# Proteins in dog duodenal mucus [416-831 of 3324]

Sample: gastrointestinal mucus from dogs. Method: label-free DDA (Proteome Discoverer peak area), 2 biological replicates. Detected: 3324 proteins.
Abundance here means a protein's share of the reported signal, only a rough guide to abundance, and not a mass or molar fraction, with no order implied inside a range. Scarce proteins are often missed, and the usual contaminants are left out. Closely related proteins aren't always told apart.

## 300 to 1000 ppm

| gene name | protein |
| --- | --- |
| A0A5F4C0Q5 | TPR_REGION domain-containing protein |
| A0A5F4C9T4 | S5 DRBM domain-containing protein |
| A0A5K1U997 | Ribosomal_L14e domain-containing protein |
| ACE2 | Angiotensin-converting enzyme |
| ALDH1A2 | Aldedh domain-containing protein |
| ALDH3A2 | Aldehyde dehydrogenase 3 family member A2 |
| ALDH6A1 | Aldehyde dehydrogenase 6 family member A1 |
| ANXA6 | Annexin |
| APOA4 | Apolipoprotein A-IV |
| ARHGDIB | Rho GDP dissociation inhibitor beta |
| ARPC1B | Actin-related protein 2/3 complex subunit |
| ATP2A1 | Calcium-transporting ATPase |
| C3 | Complement C3 |
| CAPZA1 | F-actin-capping protein subunit alpha |
| CAPZA2 | F-actin-capping protein subunit alpha-2 |
| CDH1 | Cadherin-1 |
| COPA | Coatomer subunit alpha |
| COPB1 | Coatomer subunit beta |
| COPB2 | Coatomer subunit beta' |
| CORO1A | Coronin |
| CPA3 | Carboxypeptidase B |
| CRYZ | PKS_ER domain-containing protein |
| CTNNA1 | Catenin alpha 1 |
| CYP3A26 | Uncharacterized protein |
| DPEP1 | Dipeptidase |
| EFHD2 | EF-hand domain family member D2 |
| EHD1 | EH domain containing 1 |
| EIF4H | Eukaryotic translation initiation factor 4H |
| ENPP3 | Ectonucleotide pyrophosphatase/phosphodiesterase 3 |
| ETFB | Electron transfer flavoprotein subunit beta |
| FAU | 40S ribosomal protein S30 |
| GALK1 | Galactokinase |
| GLO1 | Lactoylglutathione lyase |
| GOT2 | Aspartate aminotransferase |
| GPA33 | Glycoprotein A33 |
| GSN | Gelsolin |
| H3-3A | Histone H3 |
| HDGF | Heparin binding growth factor |
| HMOX1 | Heme oxygenase |
| HNRNPA0 | Heterogeneous nuclear ribonucleoprotein A0 |
| IGKC | Immunoglobulin kappa constant |
| J9P8Z3 | ATP synthase subunit d, mitochondrial |
| LMNB1 | Lamin B1 |
| LOC478220 | Peptidase S1 domain-containing protein |
| LOC479668 | Haptoglobin |
| LOC479922 | Alpha-amylase |
| LOC610164 | Uncharacterized protein |
| LONP1 | Lon protease homolog, mitochondrial |
| LPCAT3 | Lysophosphatidylcholine acyltransferase 3 |
| MTHFD1 | Methylenetetrahydrofolate dehydrogenase, cyclohydrolase and formyltetrahydrofolate synthetase 1 |
| NDUFS1 | NADH:ubiquinone oxidoreductase core subunit S1 |
| NDUFV2 | NADH dehydrogenase [ubiquinone] flavoprotein 2 |
| PCK2 | Phosphoenolpyruvate carboxykinase 2, mitochondrial |
| PHB | Prohibitin |
| PHB2 | Prohibitin |
| PLIN3 | Perilipin |
| PRDX3 | Peroxiredoxin |
| PRXL2A | Peroxiredoxin like 2A |
| PSMA5 | Proteasome subunit alpha type |
| PSMA6 | Proteasome subunit alpha type |
| PSMB1 | Proteasome subunit beta |
| PSMB10 | Proteasome subunit beta |
| PSMB3 | Proteasome subunit beta |
| PTGR1 | Prostaglandin reductase 1 |
| RAB2A | Ras-related protein Rab-2A |
| RAP1A | RAP1A, member of RAS oncogene family |
| RAP1B | RAP1B, member of RAS oncogene family |
| RPL10 | Ribosomal_L16 domain-containing protein |
| RPL10A | Ribosomal protein |
| RPL19 | Ribosomal protein L19 |
| RPL3 | Uncharacterized protein |
| RPN2 | Dolichyl-diphosphooligosaccharide--protein glycosyltransferase subunit 2 |
| RPS18 | 40S ribosomal protein S18 |
| RPS24 | 40S ribosomal protein S24 |
| SEC23A | Protein transport protein SEC23 |
| SERPINA1 | Serpin family A member 1 |
| SERPINC1 | Serpin family C member 1 |
| SFXN1 | Sidoreflexin |
| SHMT1 | Serine hydroxymethyltransferase |
| SLC37A4 | MFS domain-containing protein |
| SORD | Sorbitol dehydrogenase |
| STIP1 | Stress induced phosphoprotein 1 |
| TAX1BP3 | Tax1-binding protein 3 |
| TFG | Trafficking from ER to golgi regulator |
| TTC38 | Tetratricopeptide repeat domain 38 |
| TTR | Transthyretin |
| TWF1 | Twinfilin actin binding protein 1 |

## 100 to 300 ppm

| gene | protein name |
| --- | --- |
| A0A5F4BSW0 | Uncharacterized protein |
| A0A5F4BUH3 | Uncharacterized protein |
| A0A5F4BWZ1 | Tr-type G domain-containing protein |
| A0A5F4C1C4 | Uncharacterized protein |
| A0A5F4C3W8 | Uncharacterized protein |
| A0A5F4C4Z4 | Uncharacterized protein |
| A0A5F4CAR6 | RRM domain-containing protein |
| A0A5F4CVK3 | PNP_UDP_1 domain-containing protein |
| A0A5F4D1J7 | Uncharacterized protein |
| A0A5F4D5X0 | Uncharacterized protein |
| A0A5F4DCP5 | Uncharacterized protein |
| A1BG | Alpha-1-B glycoprotein |
| ABCE1 | ATP binding cassette subfamily E member 1 |
| ACAA1 | Acetyl-CoA acyltransferase 1 |
| ACOX1 | Acyl-coenzyme A oxidase |
| ACTR1A | Alpha-centractin |
| ADD3 | Adducin 3 |
| ADH5 | S-(hydroxymethyl)glutathione dehydrogenase |
| AGPAT1 | 1-acyl-sn-glycerol-3-phosphate acyltransferase |
| AHCYL1 | Adenosylhomocysteinase like 1 |
| AHCYL2 | Adenosylhomocysteinase like 2 |
| AHNAK | AHNAK nucleoprotein |
| AIMP1 | Aminoacyl tRNA synthetase complex interacting multifunctional protein 1 |
| ANXA11 | Annexin |
| ANXA3 | Annexin |
| ANXA5 | Annexin |
| ANXA7 | Annexin |
| AOC1 | Amine oxidase |
| AP1B1 | AP complex subunit beta |
| AP2A2 | AP-2 complex subunit alpha |
| AP2B1 | AP complex subunit beta |
| APBB1 | Amyloid beta precursor protein binding family B member 1 |
| APMAP | Adipocyte plasma membrane associated protein |
| APRT | Adenine phosphoribosyltransferase |
| ARCN1 | Coatomer subunit delta |
| ARPC5L | Actin-related protein 2/3 complex subunit 5 |
| ATIC | 5-aminoimidazole-4-carboxamide ribonucleotide formyltransferase/IMP cyclohydrolase |
| ATP2B1 | Calcium-transporting ATPase |
| BAAT | Bile acid-CoA:amino acid N-acyltransferase |
| BLMH | Bleomycin hydrolase |
| BSG | Basigin |
| C21H11orf54 | Chromosome 21 C11orf54 homolog |
| C30H15orf48 | Chromosome 30 C15orf48 homolog |
| CASP7 | Caspase 7 |
| CCT2 | Chaperonin containing TCP1 subunit 2 |
| CCT3 | T-complex protein 1 subunit gamma |
| CCT4 | T-complex protein 1 subunit delta |
| CCT5 | Chaperonin containing TCP1 subunit 5 |
| CCT6A | Chaperonin containing TCP1 subunit 6A |
| CCT7 | T-complex protein 1 subunit eta |
| CCT8 | Chaperonin containing TCP1 subunit 8 |
| CDHR2 | Cadherin related family member 2 |
| CEACAM28 | Uncharacterized protein |
| CLTA | Clathrin light chain |
| CMPK1 | UMP-CMP kinase |
| COMT | Catechol O-methyltransferase |
| COPE | Coatomer subunit epsilon |
| COPG1 | Coatomer subunit gamma |
| COPZ1 | Coatomer subunit zeta |
| CORO2A | Coronin |
| COX7A2L | Cytochrome c oxidase subunit 7A2 like |
| CPA1 | Carboxypeptidase A1 |
| CPNE2 | Copine 2 |
| CPNE3 | Copine 3 |
| CPNE6 | Copine 6 |
| CPNE8 | Copine 8 |
| CPS1 | Carbamoyl-phosphate synthase 1 |
| CPT2 | Carnitine palmitoyltransferase 2 |
| CRYL1 | Crystallin lambda 1 |
| CTNNB1 | Catenin beta-1 |
| CYBRD1 | Cytochrome b reductase 1 |
| CYC1 | Cytochrome c1 |
| CYRIB | Family with sequence similarity 49 member B |
| DARS1 | Aspartyl-tRNA synthetase |
| DCTN2 | Dynactin subunit 2 |
| DDOST | Dolichyl-diphosphooligosaccharide--protein glycosyltransferase 48 kDa subunit |
| DDTL | D-dopachrome tautomerase like |
| DDX17 | DEAD-box helicase 17 |
| DDX39A | DExD-box helicase 39A |
| DDX39B | Spliceosome RNA helicase DDX39B |
| DDX3X | DEAD-box helicase 3 X-linked |
| DDX5 | Uncharacterized protein |
| DES | Desmin |
| DGAT1 | O-acyltransferase |
| DMBT1 | Deleted in malignant brain tumors 1 |
| DYNC1H1 | Dynein cytoplasmic 1 heavy chain 1 |
| DYRK1B | Dual specificity tyrosine phosphorylation regulated kinase 1B |
| E2RJ54 | Uncharacterized protein |
| ECI1 | Enoyl-CoA delta isomerase 1 |
| EHD3 | EH domain containing 3 |
| EIF3A | Eukaryotic translation initiation factor 3 subunit A |
| EIF4A3 | Eukaryotic translation initiation factor 4A3 |
| EIF5A | Eukaryotic translation initiation factor 5A |
| EIF6 | Eukaryotic translation initiation factor 6 |
| ELAVL1 | ELAV-like protein |
| ENTPD5 | Ectonucleoside triphosphate diphosphohydrolase 5 (inactive) |
| EPB41L3 | Erythrocyte membrane protein band 4.1 like 3 |
| EPHX1 | Epoxide hydrolase |
| EPRS1 | Glutamyl-prolyl-tRNA synthetase |
| EPS8L2 | EPS8 like 2 |
| EPS8L3 | EPS8 like 3 |
| ERAP1 | Aminopeptidase |
| ERLIN1 | ER lipid raft associated 1 |
| ERLIN2 | ER lipid raft associated 2 |
| ERP29 | Endoplasmic reticulum protein 29 |
| ERP44 | Endoplasmic reticulum protein 44 |
| ESD | S-formylglutathione hydrolase |
| ETHE1 | ETHE1 persulfide dioxygenase |
| F1PR84 | Mitogen-activated protein kinase |
| F1PX22 | ATP synthase subunit alpha |
| FAAH | Fatty acid amide hydrolase |
| FAM151B | Family with sequence similarity 151 member B |
| FGA | Fibrinogen alpha chain |
| FLNA | Filamin A |
| FOLH1 | Uncharacterized protein |
| GALK2 | Galactokinase 2 |
| GANAB | Glucosidase II alpha subunit |
| GCLC | Glutamate-cysteine ligase catalytic subunit |
| GFPT1 | Glutamine--fructose-6-phosphate transaminase 1 |
| GIMAP4 | GTPase, IMAP family member 4 |
| GLOD4 | Glyoxalase domain containing 4 |
| GMDS | GDP-mannose 4,6-dehydratase |
| GMFB | Glia maturation factor |
| GMPS | Uncharacterized protein |
| GNAI3 | G protein subunit alpha i3 |
| GNB1 | Guanine nucleotide-binding protein G(I)/G(S)/G(T) subunit beta-1 |
| GPD2 | Glycerol-3-phosphate dehydrogenase |
| GUSB | Beta-glucuronidase |
| HDLBP | High density lipoprotein binding protein |
| HIBCH | 3-hydroxyisobutyryl-CoA hydrolase, mitochondrial |
| HKDC1 | Hexokinase domain containing 1 |
| HNRNPH2 | Heterogeneous nuclear ribonucleoprotein H2 |
| HNRNPR | Heterogeneous nuclear ribonucleoprotein R |
| HNRNPUL2 | Uncharacterized protein |
| HSPA4 | Heat shock 70 kDa protein 4 |
| HYOU1 | Hypoxia up-regulated 1 |
| IDH3A | Isocitrate dehydrogenase |
| ILVBL | IlvB acetolactate synthase like |
| IMMT | MICOS complex subunit MIC60 |
| IQGAP2 | IQ motif containing GTPase activating protein 2 |
| ITGA6 | Integrin subunit alpha 6 |
| ITGB1 | Integrin beta |
| ITGB4 | Integrin beta |
| J9NVM0 | L-lactate dehydrogenase |
| J9NXN8 | Uncharacterized protein |
| J9NZA6 | Uncharacterized protein |
| J9P3Q3 | UBIQUITIN_CONJUGAT_2 domain-containing protein |
| J9P4I5 | Nucleoside diphosphate kinase |
| J9P7Y9 | Uncharacterized protein |
| J9P9D9 | Nucleoside diphosphate kinase |
| J9P9X2 | Prohibitin |
| J9PAU6 | Uncharacterized protein |
| J9PB41 | Peroxiredoxin |
| JUP | Uncharacterized protein |
| KARS1 | Lysine--tRNA ligase |
| KPNB1 | Karyopherin subunit beta 1 |
| KYNU | Kynureninase |
| LAMP1 | Lysosomal associated membrane protein 1 |
| LASP1 | LIM and SH3 protein 1 |
| LDHB | L-lactate dehydrogenase |
| LETM1 | Leucine zipper and EF-hand containing transmembrane protein 1 |
| LGALS9 | Galectin |
| LMAN2 | Vesicular integral-membrane protein VIP36 |
| LOC475163 | UDP-glucuronosyltransferase |
| LOC475521 | Peptidase S1 domain-containing protein |
| LOC475818 | C-type lectin domain-containing protein |
| LOC482600 | ATP synthase subunit d, mitochondrial |
| LOC489851 | Uncharacterized protein |
| LOC491817 | Uncharacterized protein |
| LOC608055 | Uncharacterized protein |
| LOC611915 | Uncharacterized protein |
| LRPPRC | Leucine rich pentatricopeptide repeat containing |
| LRRC59 | Leucine rich repeat containing 59 |
| LZIC | Leucine zipper and CTNNBIP1 domain containing |
| MAPK1 | Mitogen-activated protein kinase |
| MAPK3 | Mitogen-activated protein kinase |
| MLEC | Malectin |
| MPST | Mercaptopyruvate sulfurtransferase |
| MTAP | S-methyl-5'-thioadenosine phosphorylase |
| MYO1D | Unconventional myosin-Id |
| MYO6 | Myosin VI |
| MYO7B | Myosin VIIB |
| NACA | Nascent polypeptide associated complex subunit alpha 2 |
| NDRG1 | N-myc downstream regulated 1 |
| NDUFA10 | NADH dehydrogenase [ubiquinone] 1 alpha subcomplex subunit 10, mitochondrial |
| NDUFA2 | NADH dehydrogenase [ubiquinone] 1 alpha subcomplex subunit 2 |
| NDUFA5 | Uncharacterized protein |
| NDUFA9 | NADH:ubiquinone oxidoreductase subunit A9 |
| NDUFB10 | NADH:ubiquinone oxidoreductase subunit B10 |
| NDUFC2 | NADH dehydrogenase [ubiquinone] 1 subunit C2 |
| NDUFS7 | NADH:ubiquinone oxidoreductase core subunit S7 |
| NEK9 | NIMA related kinase 9 |
| NLRP6 | NLR family pyrin domain containing 6 |
| NME1 | Nucleoside diphosphate kinase A |
| NME2 | Nucleoside diphosphate kinase |
| NNT | Nicotinamide nucleotide transhydrogenase |
| NONO | Non-POU domain containing octamer binding |
| NPEPPS | Aminopeptidase |
| NUDT5 | Nudix hydrolase 5 |
| OAS1 | 2'-5'-oligoadenylate synthetase 1 |
| OAT | Ornithine aminotransferase |
| OTC | Ornithine carbamoyltransferase |
| OXCT1 | Succinyl-CoA:3-ketoacid-coenzyme A transferase |
| PA2G4 | Proliferation-associated 2G4 |
| PABPC1 | Polyadenylate-binding protein |
| PABPC4 | Polyadenylate-binding protein |
| PARK7 | Parkinsonism associated deglycase |
| PDCD6IP | Programmed cell death 6 interacting protein |
| PDE4DIP | Phosphodiesterase 4D interacting protein |
| PDHA1 | Pyruvate dehydrogenase E1 component subunit alpha, somatic form |
| PDHB | Pyruvate dehydrogenase E1 component subunit beta |
| PFKL | ATP-dependent 6-phosphofructokinase |
| PFKP | 6-phosphofructokinase |
| PGD | 6-phosphogluconate dehydrogenase, decarboxylating |
| PGRMC1 | Progesterone receptor membrane component 1 |
| PICALM | Phosphatidylinositol binding clathrin assembly protein |
| PLCB3 | 1-phosphatidylinositol 4,5-bisphosphate phosphodiesterase |
| PLPP1 | Phospholipid phosphatase 1 |
| POR | NADPH--cytochrome P450 reductase |
| PPP1CA | Serine/threonine-protein phosphatase |
| PPP1CB | Serine/threonine-protein phosphatase |
| PPP1CC | Serine/threonine-protein phosphatase |
| PPP2CA | Serine/threonine-protein phosphatase |
| PPP2R1A | Protein phosphatase 2 scaffold subunit Aalpha |
| PRKAR2A | Protein kinase cAMP-dependent type II regulatory subunit alpha |
| PRKCSH | Protein kinase C substrate 80K-H |
| PRSS2 | Peptidase S1 domain-containing protein |
| PSAP | Prosaposin |
| PSMA2 | Proteasome subunit alpha type |
| PSMA8 | Proteasome subunit alpha type |
| PSMB2 | Proteasome subunit beta |
| PSMB4 | Proteasome subunit beta |
| PSMB9 | Proteasome subunit beta |
| PSMC3 | AAA domain-containing protein |
| PSMD11 | Proteasome 26S subunit, non-ATPase 11 |
| PYGB | Alpha-1,4 glucan phosphorylase |
| RAB11B | RAB11B, member RAS oncogene family |
| RAB18 | RAB18, member RAS oncogene family |
| RAB5B | RAB5B, member RAS oncogene family |
| RAB5C | Ras-related protein Rab-5C |
| RABGGTB | Rab geranylgeranyltransferase subunit beta |
| RAC1 | Ras-related C3 botulinum toxin substrate 1 |
| RAC2 | Rac family small GTPase 2 |
| RANBP1 | RAN binding protein 1 |
| RARS1 | Arginyl-tRNA synthetase |
| RBM47 | RNA-binding protein 47 |
| RHOA | Transforming protein RhoA |
| RHOC | Uncharacterized protein |
| RNPEP | Arginyl aminopeptidase |
| RPL12 | 60S ribosomal protein L12 |
| RPL13A | 60S ribosomal protein L13a |
| RPL17-C18orf32 | RPL17-C18orf32 readthrough |
| RPL23 | 60S ribosomal protein L23 |
| RPL24 | Ribosomal protein L24 |
| RPL35A | Ribosomal protein L35a |
| RPS10 | S10_plectin domain-containing protein |
| RPS11 | 40S ribosomal protein S11 |
| RPS13 | Ribosomal protein S13 |
| RPS15 | Ribosomal protein S15 |
| RPS15A | Uncharacterized protein |
| RPS17 | 40S ribosomal protein S17 |
| RPS23 | Ribosomal protein S23 |
| RPS27L | 40S ribosomal protein S27 |
| RRAS2 | RAS related 2 |
| RRBP1 | Ribosome-binding protein 1 |
| RTCB | RNA-splicing ligase RtcB homolog |
| SAR1A | Secretion associated Ras related GTPase 1A |
| SAR1B | Secretion associated Ras related GTPase 1B |
| SARS1 | Seryl-tRNA synthetase |
| SCIN | Scinderin |
| SCP2 | Sterol carrier protein 2 |
| SEC14L2 | Uncharacterized protein |
| SEC22B | SEC22 homolog B, vesicle trafficking protein (gene/pseudogene) |
| SEC23B | Protein transport protein SEC23 |
| SEC24C | SEC24 homolog C, COPII coat complex component |
| SEC31A | SEC31 homolog A, COPII coat complex component |
| SET | Uncharacterized protein |
| SFPQ | Splicing factor proline and glutamine rich |
| SGPL1 | Sphingosine-1-phosphate lyase 1 |
| SLC3A1 | Solute carrier family 3 member 1 |
| SLC7A8 | Uncharacterized protein |
| SMS | Spermine synthase |
| SND1 | Staphylococcal nuclease domain-containing protein |
| SOD2 | Superoxide dismutase |
| SPR | Sepiapterin reductase |
| SRSF1 | Serine and arginine rich splicing factor 1 |
| SRSF2 | Serine and arginine rich splicing factor 2 |
| SSR1 | Translocon-associated protein subunit alpha |
| SSR4 | Signal sequence receptor subunit 4 |
| STAT1 | Signal transducer and activator of transcription |
| SUB1 | SUB1 regulator of transcription |
| SUCLA2 | Succinate--CoA ligase |
| SUCLG1 | Succinate--CoA ligase |
| SULT1A1 | Sulfotransferase |
| SURF4 | Surfeit 4 |
| SYNCRIP | Synaptotagmin binding cytoplasmic RNA interacting protein |
| TAGLN | Transgelin |
| TAP1 | Uncharacterized protein |
| TCP1 | T-complex 1 |
| TGOLN2 | Uncharacterized protein |
| TM9SF3 | Transmembrane 9 superfamily member |
| TMED2 | Transmembrane p24 trafficking protein 2 |
| TMPO | Thymopoietin |
| TMPRSS15 | Transmembrane serine protease 15 |
| TMX1 | Thioredoxin related transmembrane protein 1 |
| TPD52 | Uncharacterized protein |
| TPT1 | Tumor protein, translationally-controlled 1 |
| TXN2 | Thioredoxin 2 |
| TXNDC5 | Thioredoxin domain containing 5 |
| TXNRD1 | Thioredoxin reductase 1 |
| U2AF2 | U2 snRNP auxiliary factor large subunit |
| UBE2L3 | Ubiquitin conjugating enzyme E2 L3 |
| UBQLN1 | Ubiquilin 1 |
| UGDH | UDP-glucose 6-dehydrogenase |
| UQCRB | Cytochrome b-c1 complex subunit 7 |
| UQCRFS1 | Cytochrome b-c1 complex subunit Rieske, mitochondrial |
| USH1C | USH1 protein network component harmonin |
| USO1 | USO1 vesicle transport factor |
| USP5 | Ubiquitin carboxyl-terminal hydrolase |
| VAPA | VAMP associated protein A |
| VAPB | VAMP associated protein B and C |
| VASP | Vasodilator-stimulated phosphoprotein |
| VCL | Vinculin |
| VIM | IF rod domain-containing protein |
| VMP1 | Vacuole membrane protein 1 |
| VPS26A | VPS26, retromer complex component A |
| VPS35 | Vacuolar protein sorting-associated protein 35 |
| WARS1 | Tryptophanyl-tRNA synthetase |
| YBX3 | Y-box binding protein 3 |